# Epstein-Barr virus infection for 2 days versus resting primary human B cells [1-262 of 3148]

Primary B cells from human blood were infected with the B95-8 strain of Epstein-Barr virus, and CD23+ infected cells were sorted after 2 days. The comparison is with resting CD19+ B cells that were sorted at isolation without culture. EBNA2 is the viral transcription factor that switches on host genes such as MYC, which drives B cell growth.

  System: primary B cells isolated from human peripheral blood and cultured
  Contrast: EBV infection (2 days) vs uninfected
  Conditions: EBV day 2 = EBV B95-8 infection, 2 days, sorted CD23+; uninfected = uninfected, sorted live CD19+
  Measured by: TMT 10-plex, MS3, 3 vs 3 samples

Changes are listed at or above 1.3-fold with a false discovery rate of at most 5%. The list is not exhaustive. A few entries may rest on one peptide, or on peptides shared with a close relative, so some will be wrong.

Of 7223 proteins tested, 1550 were higher and 1598 lower in “EBV day 2” than in “uninfected”.

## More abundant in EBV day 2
  CCL3L1, C-C motif chemokine 3-like 1 [P16619] [69×]
  EBNA-LP, Epstein-Barr nuclear antigen leader protein [Q8AZK7] from Epstein-Barr virus [46×]
  TRX2, Triplex capsid protein 2 [P25214] from Epstein-Barr virus [40×]
  EBNA2, Epstein-Barr nuclear antigen 2 [P12978] from Epstein-Barr virus [30×]
  MCP, Major capsid protein [P03226] from Epstein-Barr virus [21×]
  EBNA1, Epstein-Barr nuclear antigen 1 [P03211] from Epstein-Barr virus [19×]
  gB, Envelope glycoprotein B [P03188] from Epstein-Barr virus [16×]
  BKRF4, Tegument protein BKRF4 [P30117] from Epstein-Barr virus [14×]
  MYC, Myc proto-oncogene protein [P01106] [14×]
  BLLF1, Envelope glycoprotein GP350 [P03200] from Epstein-Barr virus [14×]
  BNRF1, Major tegument protein [P03179] from Epstein-Barr virus [13×]
  EBNA3, Epstein-Barr nuclear antigen 3 [P12977] from Epstein-Barr virus [12×]
  SLC38A5, Sodium-coupled neutral amino acid transporter 5 [Q8WUX1] [12×]
  PHLDA3, Pleckstrin homology-like domain family A member 3 [Q9Y5J5] [11×]
  EBNA4, Epstein-Barr nuclear antigen 4 [P03203] from Epstein-Barr virus [10×]
  BZLF2, Glycoprotein 42 [P03205] from Epstein-Barr virus [9.5×]
  SH3RF3, E3 ubiquitin-protein ligase SH3RF3 [Q8TEJ3] [9.1×]
  IFIT3, Interferon-induced protein with tetratricopeptide repeats 3 [O14879] [9×]
  HMGCS1, Hydroxymethylglutaryl-CoA synthase, cytoplasmic [Q01581] [8.5×]
  POLR3G, DNA-directed RNA polymerase III subunit RPC7 [O15318] [8.1×]
  HES1, Transcription factor HES-1 [Q14469] [7.9×]
  HK2, Hexokinase-2 [P52789] [7.8×]
  SLC29A1, Equilibrative nucleoside transporter 1 [Q99808] [7.7×]
  TIMM17A, Mitochondrial import inner membrane translocase subunit Tim17-A [Q99595] [7.4×]
  LDLR, Low-density lipoprotein receptor [P01130] [7.4×]
  OASL, 2'-5'-oligoadenylate synthase-like protein [Q15646] [7.3×]
  LARP4, La-related protein 4 [Q71RC2] [7.3×]
  CBS, Cystathionine beta-synthase [P35520] [7×]
  CCND2, G1/S-specific cyclin-D2 [P30279] [6.7×]
  MTHFD2, Bifunctional methylenetetrahydrofolate dehydrogenase/cyclohydrolase, mitochondrial [P13995] [6.7×]
  GMNN, Geminin [O75496] [6.6×]
  MCRIP2, MAPK regulated corepressor interacting protein 2 [Q9BUT9] [6.5×]
  NPM3, Nucleoplasmin-3 [O75607] [6.5×]
  USP18, Ubl carboxyl-terminal hydrolase 18 [Q9UMW8] [6.5×]
  DNA2, DNA replication ATP-dependent helicase/nuclease DNA2 [P51530] [6.4×]
  PYCR1, Pyrroline-5-carboxylate reductase 1, mitochondrial [P32322] [6.3×]
  FASN, Fatty acid synthase [P49327] [6×]
  FDFT1, Squalene synthase [P37268] [5.9×]
  AS3MT, Arsenite methyltransferase [Q9HBK9] [5.8×]
  UCK2, Uridine-cytidine kinase 2 [Q9BZX2] [5.8×]
  SLC20A1, Sodium-dependent phosphate transporter 1 [Q8WUM9] [5.8×]
  CYP51A1, Lanosterol 14-alpha demethylase [Q16850] [5.7×]
  SLC1A5, Neutral amino acid transporter B(0) [Q15758] [5.7×]
  DNAJC15, DnaJ homolog subfamily C member 15 [Q9Y5T4] [5.6×]
  YRDC, Threonylcarbamoyl-AMP synthase [Q86U90] [5.6×]
  IFI44L, Interferon-induced protein 44-like [Q53G44] [5.6×]
  HERC6, Probable E3 ubiquitin-protein ligase HERC6 [Q8IVU3] [5.5×]
  MARCKSL1, MARCKS-related protein [P49006] [5.5×]
  SCD, Stearoyl-CoA desaturase [O00767] [5.5×]
  AMD1, S-adenosylmethionine decarboxylase proenzyme [P17707] [5.3×]
  FIRRM, FIGNL1-interacting regulator of recombination and mitosis [Q9NSG2] [5.3×]
  SLC7A1, High affinity cationic amino acid transporter 1 [P30825] [5.2×]
  POMP, Proteasome maturation protein [Q9Y244] [5×]
  UBE2S, Ubiquitin-conjugating enzyme E2 S [Q16763] [5×]
  DUSP5, Dual specificity protein phosphatase 5 [Q16690] [4.9×]
  ZFP36L1, mRNA decay activator protein ZFP36L1 [Q07352] [4.9×]
  BLRF2, Tegument protein BLRF2 [P03197] from Epstein-Barr virus [4.9×]
  PAAT, ATPase PAAT [Q9H8K7] [4.9×]
  DESI1, Desumoylating isopeptidase 1 [Q6ICB0] [4.8×]
  CHEK1, Serine/threonine-protein kinase Chk1 [O14757] [4.8×]
  RPL22L1, Ribosomal protein eL22-like [Q6P5R6] [4.8×]
  METTL2B, tRNA N(3)-cytidine methyltransferase METTL2B [Q6P1Q9] [4.8×]
  PLIN2, Perilipin-2 [Q99541] [4.7×]
  IFIT2, Interferon-induced protein with tetratricopeptide repeats 2 [P09913] [4.7×]
  HMGCR, 3-hydroxy-3-methylglutaryl-coenzyme A reductase [P04035] [4.7×]
  DUSP7, Dual specificity protein phosphatase 7 [Q16829] [4.6×]
  PANK3, Pantothenate kinase 3 [Q9H999] [4.6×]
  CPM, Carboxypeptidase M [P14384] [4.6×]
  SPR, Sepiapterin reductase [P35270] [4.6×]
  SLC5A3, Sodium/myo-inositol cotransporter [P53794] [4.6×]
  ASNS, Asparagine synthetase [glutamine-hydrolyzing] [P08243] [4.5×]
  SLAMF1, Signaling lymphocytic activation molecule [Q13291] [4.5×]
  IFIT1, Antiviral innate immune response effector IFIT1 [P09914] [4.5×]
  SQLE, Squalene monooxygenase [Q14534] [4.5×]
  MT1X, Metallothionein-1X [P80297] [4.5×]
  UGT8, 2-hydroxyacylsphingosine 1-beta-galactosyltransferase [Q16880] [4.4×]
  RNF181, E3 ubiquitin-protein ligase RNF181 [Q9P0P0] [4.4×]
  PLSCR1, Phospholipid scramblase 1 [O15162] [4.3×]
  CD28, T-cell-specific surface glycoprotein CD28 [P10747] [4.3×]
  ZFAND5, AN1-type zinc finger protein 5 [O76080] [4.2×]
  SLC39A14, Metal cation symporter ZIP14 [Q15043] [4.2×]
  PSMB6, Proteasome subunit beta type-6 [P28072] [4.1×]
  UST, Uronyl 2-sulfotransferase [Q9Y2C2] [4.1×]
  AIFM2, Ferroptosis suppressor protein 1 [Q9BRQ8] [4.1×]
  AK6, Adenylate kinase isoenzyme 6 [Q9Y3D8] [4.1×]
  SLC43A3, Equilibrative nucleobase transporter 1 [Q8NBI5] [4.1×]
  MTHFD1L, Monofunctional C1-tetrahydrofolate synthase, mitochondrial [Q6UB35] [4×]
  GPATCH4, G patch domain-containing protein 4 [Q5T3I0] [4×]
  RASAL1, RasGAP-activating-like protein 1 [O95294] [4×]
  METTL2A, tRNA N(3)-cytidine methyltransferase METTL2A [Q96IZ6] [4×]
  COA7, Cytochrome c oxidase assembly factor 7 [Q96BR5] [4×]
  TLR10, Toll-like receptor 10 [Q9BXR5] [3.9×]
  PRELID1, PRELI domain-containing protein 1, mitochondrial [Q9Y255] [3.9×]
  PSAT1, Phosphoserine aminotransferase [Q9Y617] [3.9×]
  IRF7, Interferon regulatory factor 7 [Q92985] [3.9×]
  UBAP2, Ubiquitin-associated protein 2 [Q5T6F2] [3.9×]
  CDK6, Cyclin-dependent kinase 6 [Q00534] [3.9×]
  CDC123, Translation initiation factor eIF2 assembly protein [O75794] [3.8×]
  MDM2, E3 ubiquitin-protein ligase Mdm2 [Q00987] [3.8×]
  SHQ1, Protein SHQ1 homolog [Q6PI26] [3.8×]
  LRRC58, Leucine-rich repeat-containing protein 58 [Q96CX6] [3.8×]
  IP6K2, Inositol hexakisphosphate kinase 2 [Q9UHH9] [3.8×]
  NAF1, H/ACA ribonucleoprotein complex non-core subunit NAF1 [Q96HR8] [3.8×]
  IFI44, Interferon-induced protein 44 [Q8TCB0] [3.8×]
  YBX3, Y-box-binding protein 3 [P16989] [3.8×]
  PMAIP1, Phorbol-12-myristate-13-acetate-induced protein 1 [Q13794] [3.7×]
  NUFIP2, FMR1-interacting protein NUFIP2 [Q7Z417] [3.7×]
  SLC7A5, Large neutral amino acids transporter small subunit 1 [Q01650] [3.7×]
  SPATS2L, SPATS2-like protein [Q9NUQ6] [3.7×]
  DDX21, Nucleolar RNA helicase 2 [Q9NR30] [3.6×]
  UCHL1, Ubiquitin carboxyl-terminal hydrolase isozyme L1 [P09936] [3.6×]
  LCMT2, tRNA wybutosine-synthesizing protein 4 [O60294] [3.6×]
  SLC38A1, Sodium-coupled neutral amino acid symporter 1 [Q9H2H9] [3.6×]
  NOPCHAP1, NOP protein chaperone 1 [Q8N5I9] [3.6×]
  CDK4, Cyclin-dependent kinase 4 [P11802] [3.6×]
  TIPIN, TIMELESS-interacting protein [Q9BVW5] [3.6×]
  CD151, CD151 antigen [P48509] [3.5×]
  CHI3L2, Chitinase-3-like protein 2 [Q15782] [3.5×]
  FAR1, Fatty acyl-CoA reductase 1 [Q8WVX9] [3.5×]
  XAF1, XIAP-associated factor 1 [Q6GPH4] [3.4×]
  KLHL9, Kelch-like protein 9 [Q9P2J3] [3.4×]
  PLOD1, Procollagen-lysine,2-oxoglutarate 5-dioxygenase 1 [Q02809] [3.4×]
  TFB2M, Dimethyladenosine transferase 2, mitochondrial [Q9H5Q4] [3.4×]
  PSMB5, Proteasome subunit beta type-5 [P28074] [3.4×]
  FAH, Fumarylacetoacetase [P16930] [3.4×]
  GSDME, Gasdermin-E [O60443] [3.4×]
  CLUH, Clustered mitochondria protein homolog [O75153] [3.4×]
  SLC25A32, Solute carrier family 25 member 32 [Q9H2D1] [3.4×]
  CHAC2, Glutathione-specific gamma-glutamylcyclotransferase 2 [Q8WUX2] [3.4×]
  CDC6, Cell division control protein 6 homolog [Q99741] [3.4×]
  PYCR2, Pyrroline-5-carboxylate reductase 2 [Q96C36] [3.4×]

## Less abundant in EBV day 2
  SESN3, Sestrin-3 [P58005] [7.6×]
  HBP1, HMG box-containing protein 1 [O60381] [6.2×]
  SMC6, Structural maintenance of chromosomes protein 6 [Q96SB8] [5×]
  CREBRF, CREB3 regulatory factor [Q8IUR6] [4.8×]
  CBX7, Chromobox protein homolog 7 [O95931] [4.8×]
  SPOCK2, Testican-2 [Q92563] [4.4×]
  RIPOR2, Rho family-interacting cell polarization regulator 2 [Q9Y4F9] [4×]
  IGHD, Immunoglobulin heavy constant delta [P01880] [4×]
  NSMCE4A, Non-structural maintenance of chromosomes element 4 homolog A [Q9NXX6] [3.9×]
  PRICKLE1, Prickle-like protein 1 [Q96MT3] [3.9×]
  CRIP2, Cysteine-rich protein 2 [P52943] [3.7×]
  CXCR4, C-X-C chemokine receptor type 4 [P61073] [3.7×]
  PBXIP1, Pre-B-cell leukemia transcription factor-interacting protein 1 [Q96AQ6] [3.6×]
  TSPAN13, Tetraspanin-13 [O95857] [3.4×]
  SMC5, Structural maintenance of chromosomes protein 5 [Q8IY18] [3.3×]
  ZMYND11, Zinc finger MYND domain-containing protein 11 [Q15326] [3.3×]
  AHNAK, Neuroblast differentiation-associated protein AHNAK [Q09666] [3.1×]
  SEMA4B, Semaphorin-4B [Q9NPR2] [3×]
  FCRL1, Fc receptor-like protein 1 [Q96LA6] [3×]
  H1-10, Histone H1.10 [Q92522] [2.9×]
  BTD, Biotinidase [P43251] [2.9×]
  KLHL36, Kelch-like protein 36 [Q8N4N3] [2.9×]
  PPP1R14A, Protein phosphatase 1 regulatory subunit 14A [Q96A00] [2.9×]
  ANTXR2, Anthrax toxin receptor 2 [P58335] [2.8×]
  RASGRP2, RAS guanyl-releasing protein 2 [Q7LDG7] [2.8×]
  CRIP1, Cysteine-rich protein 1 [P50238] [2.7×]
  CDKN1B, Cyclin-dependent kinase inhibitor 1B [P46527] [2.7×]
  HCK, Tyrosine-protein kinase HCK [P08631] [2.7×]
  BTN3A2, Butyrophilin subfamily 3 member A2 [P78410] [2.7×]
  POLI, DNA polymerase iota [Q9UNA4] [2.7×]
  LAIR1, Leukocyte-associated immunoglobulin-like receptor 1 [Q6GTX8] [2.7×]
  PEG10, Retrotransposon-derived protein PEG10 [Q86TG7] [2.6×]
  ST14, Suppressor of tumorigenicity 14 protein [Q9Y5Y6] [2.6×]
  P2RY10, Putative P2Y purinoceptor 10 [O00398] [2.6×]
  NTHL1, Endonuclease III-like protein 1 [P78549] [2.6×]
  FOXO1, Forkhead box protein O1 [Q12778] [2.6×]
  SARAF, Store-operated calcium entry-associated regulatory factor [Q96BY9] [2.5×]
  C16orf86, Uncharacterized protein C16orf86 [Q6ZW13] [2.5×]
  IRS1, Insulin receptor substrate 1 [P35568] [2.5×]
  MRNIP, MRN complex-interacting protein [Q6NTE8] [2.5×]
  RUNX1, Runt-related transcription factor 1 [Q01196] [2.5×]
  RASA3, Ras GTPase-activating protein 3 [Q14644] [2.5×]
  NSMCE3, Non-structural maintenance of chromosomes element 3 homolog [Q96MG7] [2.5×]
  TCF7, Transcription factor 7 [P36402] [2.5×]
  TMLHE, Trimethyllysine dioxygenase, mitochondrial [Q9NVH6] [2.5×]
  GGA2, ADP-ribosylation factor-binding protein GGA2 [Q9UJY4] [2.5×]
  CA5B, Carbonic anhydrase 5B, mitochondrial [Q9Y2D0] [2.5×]
  NIBAN3, Protein Niban 3 [Q86XR2] [2.5×]
  HLA-DOB, HLA class II histocompatibility antigen, DO beta chain [P13765] [2.4×]
  MDM4, Protein Mdm4 [O15151] [2.4×]
  BNIP3L, BCL2/adenovirus E1B 19 kDa protein-interacting protein 3-like [O60238] [2.4×]
  RAP1GAP2, Rap1 GTPase-activating protein 2 [Q684P5] [2.4×]
  LIMD2, LIM domain-containing protein 2 [Q9BT23] [2.4×]
  ALOX5AP, Arachidonate 5-lipoxygenase-activating protein [P20292] [2.4×]
  MGST3, Glutathione S-transferase 3, mitochondrial [O14880] [2.4×]
  CYTH4, Cytohesin-4 [Q9UIA0] [2.4×]
  SELENOH, Selenoprotein H [Q8IZQ5] [2.4×]
  ARHGAP27, Rho GTPase-activating protein 27 [Q6ZUM4] [2.4×]
  PECAM1, Platelet endothelial cell adhesion molecule [P16284] [2.4×]
  ITGAM, Integrin alpha-M [P11215] [2.3×]
  BTN3A3, Butyrophilin subfamily 3 member A3 [O00478] [2.3×]
  PSTPIP1, Proline-serine-threonine phosphatase-interacting protein 1 [O43586] [2.3×]
  OSBPL10, Oxysterol-binding protein-related protein 10 [Q9BXB5] [2.3×]
  COBLL1, Cordon-bleu protein-like 1 [Q53SF7] [2.3×]
  AIM2, Interferon-inducible protein AIM2 [O14862] [2.3×]
  RPS6KA5, Ribosomal protein S6 kinase alpha-5 [O75582] [2.3×]
  IKBKE, Inhibitor of nuclear factor kappa-B kinase subunit epsilon [Q14164] [2.3×]
  MOB3B, MOB kinase activator 3B [Q86TA1] [2.3×]
  LYZ, Lysozyme C [P61626] [2.3×]
  ADD1, Alpha-adducin [P35611] [2.3×]
  BACH2, Transcription regulator protein BACH2 [Q9BYV9] [2.3×]
  PYCARD, Apoptosis-associated speck-like protein containing a CARD [Q9ULZ3] [2.3×]
  PLEKHG1, Pleckstrin homology domain-containing family G member 1 [Q9ULL1] [2.3×]
  SIT1, Signaling threshold-regulating transmembrane adapter 1 [Q9Y3P8] [2.3×]
  SPTAN1, Spectrin alpha chain, non-erythrocytic 1 [Q13813] [2.3×]
  FCGR2B, Low affinity immunoglobulin gamma Fc region receptor II-b [P31994] [2.3×]
  PDE4B, 3',5'-cyclic-AMP phosphodiesterase 4B [Q07343] [2.3×]
  SH2D3C, SH2 domain-containing protein 3C [Q8N5H7] [2.3×]
  GALM, Galactose mutarotase [Q96C23] [2.2×]
  CCSAP, Centriole, cilia and spindle-associated protein [Q6IQ19] [2.2×]
  IFRD1, Interferon-related developmental regulator 1 [O00458] [2.2×]
  KRCC1, Lysine-rich coiled-coil protein 1 [Q9NPI7] [2.2×]
  HMGN3, High mobility group nucleosome-binding domain-containing protein 3 [Q15651] [2.2×]
  ZNF362, Zinc finger protein 362 [Q5T0B9] [2.2×]
  PGM2L1, Glucose 1,6-bisphosphate synthase [Q6PCE3] [2.2×]
  VWA5A, von Willebrand factor A domain-containing protein 5A [O00534] [2.2×]
  TTC9, Tetratricopeptide repeat protein 9A [Q92623] [2.2×]
  VAMP5, Vesicle-associated membrane protein 5 [O95183] [2.2×]
  ADD3, Gamma-adducin [Q9UEY8] [2.2×]
  S100A4, Protein S100-A4 [P26447] [2.2×]
  APOD, Apolipoprotein D [P05090] [2.2×]
  RGS1, Regulator of G-protein signaling 1 [Q08116] [2.2×]
  NAAA, N-acylethanolamine-hydrolyzing acid amidase [Q02083] [2.2×]
  DPYSL2, Dihydropyrimidinase-related protein 2 [Q16555] [2.2×]
  H1-1, Histone H1.1 [Q02539] [2.2×]
  KLF3, Krueppel-like factor 3 [P57682] [2.2×]
  PDK2, [Pyruvate dehydrogenase (acetyl-transferring)] kinase isozyme 2, mitochondrial [Q15119] [2.2×]
  SNX18, Sorting nexin-18 [Q96RF0] [2.2×]
  JADE2, E3 ubiquitin-protein ligase Jade-2 [Q9NQC1] [2.2×]
  TECPR1, Tectonin beta-propeller repeat-containing protein 1 [Q7Z6L1] [2.2×]
  ADA2, Adenosine deaminase 2 [Q9NZK5] [2.2×]
  RIPOR1, Rho family-interacting cell polarization regulator 1 [Q6ZS17] [2.2×]
  LSP1, Lymphocyte-specific protein 1 [P33241] [2.2×]
  CD37, Leukocyte antigen CD37 [P11049] [2.2×]
  OCC1, Overexpressed in colon carcinoma 1 protein [Q8TAD7] [2.2×]
  TXNIP, Thioredoxin-interacting protein [Q9H3M7] [2.2×]
  ALOX5, Polyunsaturated fatty acid 5-lipoxygenase [P09917] [2.2×]
  ZNF501, Zinc finger protein 501 [Q96CX3] [2.1×]
  CAPN2, Calpain-2 catalytic subunit [P17655] [2.1×]
  CORO2B, Coronin-2B [Q9UQ03] [2.1×]
  NT5E, 5'-nucleotidase [P21589] [2.1×]
  ADD2, Beta-adducin [P35612] [2.1×]
  SPTBN1, Spectrin beta chain, non-erythrocytic 1 [Q01082] [2.1×]
  NSMCE1, Non-structural maintenance of chromosomes element 1 homolog [Q8WV22] [2.1×]
  CYBA, Cytochrome b-245 light chain [P13498] [2.1×]
  PTPRJ, Receptor-type tyrosine-protein phosphatase eta [Q12913] [2.1×]
  GSTM1, Glutathione S-transferase Mu 1 [P09488] [2.1×]
  TPP1, Tripeptidyl-peptidase 1 [O14773] [2.1×]
  DCK, Deoxycytidine kinase [P27707] [2.1×]
  CYBB, NADPH oxidase 2 [P04839] [2.1×]
  AIDA, Axin interactor, dorsalization-associated protein [Q96BJ3] [2.1×]
  SCRN1, Secernin-1 [Q12765] [2.1×]
  SPTBN2, Spectrin beta chain, non-erythrocytic 2 [O15020] [2.1×]
  SYK, Tyrosine-protein kinase SYK [P43405] [2.1×]
  ACSF2, Medium-chain acyl-CoA ligase ACSF2, mitochondrial [Q96CM8] [2.1×]
  GNA13, Guanine nucleotide-binding protein subunit alpha-13 [Q14344] [2.1×]
  CCM2, Cerebral cavernous malformations 2 protein [Q9BSQ5] [2.1×]
  TCEAL5, Transcription elongation factor A protein-like 5 [Q5H9L2] [2.1×]
  BANK1, B-cell scaffold protein with ankyrin repeats [Q8NDB2] [2×]
  CAV1, Caveolin-1 [Q03135] [2×]
  NDRG2, Protein NDRG2 [Q9UN36] [2×]

Viral latency proteins (EBNA2, EBNA-LP, EBNA1) rise together with MYC, proteins of cholesterol synthesis and uptake (HMGCS1, LDLR) and interferon-induced proteins (IFIT3, OASL). Capsid, tegument and envelope proteins such as the major capsid protein, gp350 and BNRF1 at this early point most likely come from the incoming virus particles rather than from viral replication. Because the comparison is with uncultured cells, some changes may reflect culture as well as infection.